## PF3D7_1473200 DnaJ protein, putative in Plasmodium falciparum

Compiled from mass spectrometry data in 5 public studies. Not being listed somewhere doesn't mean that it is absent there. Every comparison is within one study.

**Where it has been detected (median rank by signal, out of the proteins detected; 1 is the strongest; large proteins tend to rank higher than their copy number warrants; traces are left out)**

* gametocytes  #150 of 4300 (1 study)
* cultured cells  #160 of 3800 (2 studies, 56 to 270)
* cultured cells (Plasmodium falciparum with Homo sapiens)  #400 of 2500 (1 study)
* asexual blood stage (Plasmodium falciparum with Homo sapiens)  #640 of 5900 (1 study)
* stage V gametocytes  #570 of 2300 (1 study)